**Mytilus galloprovincialis Ras homolog gene family, member A (MGAL_10B047072) [A0A8B6G0T3]**

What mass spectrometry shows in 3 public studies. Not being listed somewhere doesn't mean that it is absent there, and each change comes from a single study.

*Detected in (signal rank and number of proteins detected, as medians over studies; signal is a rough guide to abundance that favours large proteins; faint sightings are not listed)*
- hemocytes [rank 220 of 1100 (1 study)]
- gill [rank 730 of 3600 (1 study)]
- oocytes [rank 1300 of 2700 (1 study)]